## Nmnat3 – Nicotinamide/nicotinic acid mononucleotide adenylyltransferase 3, Mus musculus

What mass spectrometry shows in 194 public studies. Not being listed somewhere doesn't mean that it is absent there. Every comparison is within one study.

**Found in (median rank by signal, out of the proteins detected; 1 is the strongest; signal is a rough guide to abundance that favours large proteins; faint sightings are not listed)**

  MIN6 cells | rank 1200 of 8300 (1 study)
  heart left ventricle | rank 890 of 4200 (3 studies, 870 to 980)
  left ventricle | rank 980 of 4700 (6 studies, 710 to 1200)
  right ventricle | rank 1000 of 4800 (4 studies, 740 to 1200)
  cardiomyocytes | rank 630 of 1800 (3 studies, 450 to 700)
  diaphragm | rank 1400 of 6100 (1 study)
  left atrium | rank 1400 of 5300 (2 studies, 850 to 1900)
  muscle-tendon junction | rank 1100 of 3400 (1 study)
  brown adipose tissue | rank 1400 of 4600 (9 studies, middle half 1200 to 1700)
  right atrium | rank 1600 of 5500 (2 studies, 910 to 2200)
  skeletal muscle fibers | rank 920 of 1800 (1 study)
  heart | rank 1300 of 3700 (31 studies, middle half 980 to 1700)
  soleus muscle | rank 1700 of 4900 (4 studies, 1600 to 1900)
  hepatocytes | rank 2100 of 7100 (2 studies, 2000 to 2100)
  quadriceps muscle | rank 1600 of 4200 (2 studies, 1200 to 2000)
  podocytes | rank 2200 of 7400 (1 study)
  reticulocytes | rank 1400 of 2700 (1 study)
  hepatoma cells | rank 2700 of 8600 (1 study)
  skeletal muscle | rank 1800 of 3700 (10 studies, middle half 1500 to 2400)
  kidney tubules | rank 2300 of 6100 (2 studies, 2200 to 2500)
  glomerulus | rank 2400 of 6100 (3 studies, 1400 to 2600)
  kidney | rank 2200 of 5100 (21 studies, middle half 1800 to 2700)
  adipose tissue | rank 2500 of 6500 (1 study)
  muscle | rank 1800 of 3500 (1 study)
  gastrocnemius muscle | rank 2000 of 3800 (4 studies, 1800 to 2100)
  heart infarct border zone | rank 1800 of 2900 (1 study)
  sperm | rank 2400 of 4600 (2 studies, 2300 to 2500)
  subcutaneous adipose tissue | rank 2800 of 6200 (2 studies, 2400 to 3200)
  tibialis anterior muscle | rank 2000 of 3000 (1 study)
  visceral adipose tissue | rank 2900 of 6400 (2 studies, 2100 to 3700)
  submandibular gland | rank 2200 of 3600 (1 study)
  peritoneal macrophages | rank 3200 of 6800 (1 study)
  pancreas | rank 3400 of 7400 (2 studies, 2400 to 4300)
  kidney medullary cells | rank 2600 of 4200 (1 study)
  reprogrammed hepatocytes | rank 2500 of 3800 (1 study)
  liver | rank 3100 of 5700 (43 studies, middle half 2600 to 3400)
  intestine | rank 3600 of 7600 (3 studies, 3000 to 4000)
  Paneth cells | rank 2900 of 4600 (1 study)
  Paneth cells (Mus musculus with Salmonella enterica) | rank 2900 of 4600 (1 study)
  pancreatic islets | rank 4000 of 8400 (3 studies, 1600 to 4300)
  subcutaneous white adipose tissue | rank 3700 of 6900 (2 studies, 3200 to 4100)
  ovary | rank 3400 of 5900 (1 study)
  colon epithelial cells | rank 3900 of 7300 (2 studies, 3800 to 4000)
  microglia | rank 4100 of 8000 (2 studies, 3900 to 4200)
  mIMCD3 cells | rank 3400 of 5400 (1 study)
  spinal cord macrophages | rank 4200 of 8400 (1 study)
  astrocytes | rank 3800 of 6800 (2 studies, 3500 to 4100)
  Ba/F3 cells | rank 3600 of 5700 (1 study)
  primary hepatocytes | rank 3300 of 4900 (2 studies, 3200 to 3400)
  bone marrow | rank 4200 of 7600 (2 studies, 3900 to 4400)
  spleen | rank 4400 of 8200 (6 studies, 2700 to 5400)
  ML-1 cells | rank 4300 of 7000 (1 study)
  intestinal epithelial cells | rank 4500 of 7300 (1 study)
  BV-2 cells | rank 4800 of 8100 (1 study)
  striatum | rank 4500 of 7200 (2 studies, 3800 to 5200)
  blood progenitor cells | rank 4800 of 8300 (1 study)
  hypothalamus | rank 4100 of 6000 (1 study)
  femur | rank 4300 of 6200 (1 study)
  bone marrow-derived macrophages | rank 4600 of 7200 (2 studies, 4000 to 5200)
  Th17 cells | rank 4200 of 6000 (1 study)
  T cells | rank 4200 of 6100 (1 study)
  testis | rank 5100 of 8400 (3 studies, 4600 to 5400)
  lung fibroblasts | rank 4700 of 7100 (1 study)
  thymus | rank 5100 of 7900 (2 studies, 4900 to 5400)
  embryonic fibroblasts | rank 5100 of 7700 (1 study)
  stomach | rank 5200 of 8000 (2 studies, 5100 to 5300)
  gonadal white adipocytes | rank 5200 of 7600 (1 study)
  lung | rank 5500 of 8200 (4 studies, 4400 to 5700)
  IMG microglial cells | rank 5600 of 8100 (1 study)
  kidney glomerulus | rank 5900 of 8800 (1 study)
  thalamus | rank 6100 of 8800 (1 study)
  colon | rank 6100 of 8800 (1 study)
  brain | rank 6800 of 9900 (1 study)

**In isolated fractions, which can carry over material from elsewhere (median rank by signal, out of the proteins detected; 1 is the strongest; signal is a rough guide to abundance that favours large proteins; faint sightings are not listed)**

  heart, mitochondria | rank 390 of 3000 (1 study)
  kidney, nuclear extract | rank 910 of 7200 (1 study)
  brown adipose tissue, mitochondria | rank 870 of 4300 (1 study)
  liver, nuclear extract | rank 1800 of 6500 (1 study)

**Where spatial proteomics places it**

  mitochondrion | liver

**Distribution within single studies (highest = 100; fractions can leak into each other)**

  left ventricle 100, right ventricle 78, left atrium 29, right atrium 25
  kidney 100
  kidney 100, liver 64, brain 37
  heart 100, kidney 59, skeletal muscle 53, spleen 35, down to lung 9
  paw skin 100, dorsal spinal cord 48, sciatic nerve 18

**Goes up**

  TLR9 ligand added vs none, in wild-type B cells stimulated with anti-IgM and anti-CD40 — splenic CD23+ B cells from mice, purified and stimulated in vitro — 1.4-fold (n=4)
  TLR9 ligand added vs none, in Rock1 knockout B cells stimulated with anti-IgM and anti-CD40 — splenic CD23+ B cells from mice, purified and stimulated in vitro — 1.3-fold (n=4)
  day 3 vs day 0 of reprogramming, wild-type — mouse embryonic fibroblasts and early iPSC colonies during reprogramming with Yamanaka factors — quantified only in WT day 3 (n=3)
  COX10 knockout vs wild type — gastrocnemius muscle of adult male mice — 2.1-fold (n=3)
  Polrmt knockout vs control — Percoll-purified mitochondria from hearts of mice — 1.5-fold (n=9)
  4 weeks vs 1 week of age — kidney of C57BL/6J mice — 1.9-fold (n=10)
  NPLC0393 vs no NPLC0393, both with CCl4 — liver of male C57BL/6 mice — 1.3-fold (n=3)
  IMT vs vehicle, both on a high-fat diet — liver tissue of adult male C57BL/6N mice on a high-fat diet — 1.6-fold (n=3)
  IMT vs vehicle, both on a chow diet — ultrapure mitochondria isolated from liver of adult male C57BL/6N mice on a chow diet — 1.8-fold (n=3)
  liver-specific Lonp1 knockout vs wild type — liver of mice — 2.1-fold (n=3)
  24 h 2D culture of primary hepatocytes vs whole liver — primary hepatocytes isolated from liver of adult male C57BL/6NTac mice and 2D-cultured vs liver of adult male C57BL/6NTac mice — quantified only in Cultured 24 h (n=8)
  cold (5 °C) vs thermoneutral (30 °C), 3 weeks — subcutaneous white adipose tissue of male C57BL/6J mice — 2.2-fold (n=5)

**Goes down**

  activated vs naive — primary B cells from mouse lymph nodes — 2.8-fold (n=3)
  anti-CD40 (40 h) vs naive — B cells purified from lymph nodes of adult C57BL/6 mice — quantified only in naive (n=3)
  anti-CD40 + IL-4 (40 h) vs naive — B cells purified from lymph nodes of adult C57BL/6 mice — 2.1-fold (n=3)
  anti-IgM (40 h) vs naive — B cells purified from lymph nodes of adult C57BL/6 mice — 2.9-fold (n=3)
  Compound 27 Elovl1 inhibitor (7 days) vs vehicle — membrane fraction of bone marrow cells from INR leukemic mice co-cultured with bone marrow endothelial cells — 2.7-fold (n=3)
  cold (6 °C) for 7 days vs thermoneutrality (30 °C) — crude mitochondrial fraction from brown adipose tissue of adult mice — 1.7-fold (n=3)
  wild-type C. rodentium-attached cells (6 dpi) vs uninfected — EpCAM+ colonic epithelial cells sorted from distal colon of C57BL/6 mice — 2.1-fold (n=3)
  CRM12 C. rodentium-attached cells (6 dpi) vs uninfected — EpCAM+ colonic epithelial cells sorted from distal colon of C57BL/6 mice — 1.8-fold (n=3)
  Hpb infection (day 14) vs naive, in mast cell ST2 cKO mice — duodenum of adult MCPT5Cre x ST2f/f mast cell ST2 conditional knockout mice — 1.6-fold (n=4)
  heterozygous Chchd10 mutant knock-in vs wild type — heart tissue of mice — 2.1-fold (n=4)
  AAV wild-type Rbm20 vs PBS, in wild-type mice — hearts of mice — 1.4-fold (n=4)
  Rbm20-R636Q homozygous (DCM) vs wild type, both given PBS — hearts of mice — 1.4-fold (n=4)
  wild-type Citrobacter rodentium infection vs uninfected — intestinal epithelial cells isolated from the colon of mice — 2-fold (n=2)
  unilateral ureteral obstruction vs sham operation — kidney of adult mice — 8.5-fold (n=5)
  CCl4 vs olive oil control — liver of male C57BL/6 mice — 1.4-fold (n=3)
  hepatocyte Tsc1 knockout with RagA GTP vs wild type — livers of adult female mice after 24 h fasting — 1.4-fold (n=4)
  polypharmacy vs untreated control — liver of aged male C57BL/6J mice — 1.9-fold (n=8)
  hepatocyte-specific Atg7 knockout vs control — cytoplasmic fraction of livers from 3-month-old C57BL/6 mice — 2.1-fold
  hepatocyte Atg7 knockout with p62 S351A vs control — cytoplasmic fraction of livers from 3-month-old C57BL/6 mice — 2.4-fold
  hepatocyte Atg7 knockout with p62 T352A vs control — cytoplasmic fraction of livers from 3-month-old C57BL/6 mice — 1.6-fold
  old (24 months) vs young (3 months) — whole lung of C57BL/6 mice — quantified only in young (n=4)
  IgE and IL-33 vs untreated — cultured primary mouse mast cells — 1.9-fold (n=4)
  IL-4 and IL-33 vs untreated — cultured primary mouse mast cells — 3.1-fold (n=4)
  beta-cell Vps41 knockout vs floxed control — pancreatic islets of female mice — 1.6-fold (n=3)
  Pkp2 conditional knockout vs control — right ventricle of mice — 1.6-fold (n=5)
  4 weeks vs 1 week of age — spleen of C57BL/6J mice — 2-fold (n=10)
  8 weeks vs 4 weeks of age — spleen of C57BL/6J mice — 1.6-fold (n=10)

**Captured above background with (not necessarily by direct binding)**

  PROX1 pull-down vs control IgG — anti-PROX1 and control IgG chromatin pull-downs from crosslinked nuclear extracts of liver of adult C57BL/6N mice — quantified only in PROX1 (n=4)

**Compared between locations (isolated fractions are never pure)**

  cTECs vs mTECs — Mus musculus — 1.4-fold higher (n=3)
  kidney vs brain — Mus musculus — 2.6-fold higher (n=2)
  kidney vs liver, ZT4 — Mus musculus nuclear extract — 2.7-fold higher (n=3)
  kidney vs liver, ZT7 — Mus musculus nuclear extract — 2.6-fold higher (n=3)
  left atrium vs left ventricle — heart tissue of mice — 3.3-fold lower (n=3)
  liver vs brain — Mus musculus — 1.7-fold higher (n=2)
  lung vs kidney — Mus musculus — quantified only in kidney (n=3)
  lung vs liver, ZT7 — Mus musculus nuclear extract — 1.8-fold lower (n=3)
  lung vs liver, ZT10 — Mus musculus nuclear extract — 2.8-fold lower (n=3)
  right atrium vs right ventricle — heart tissue of mice — 3.1-fold lower (n=3)
  tendon vs muscle-tendon junction — soleus muscle of mice, dissected into parts — 2.2-fold lower (n=4)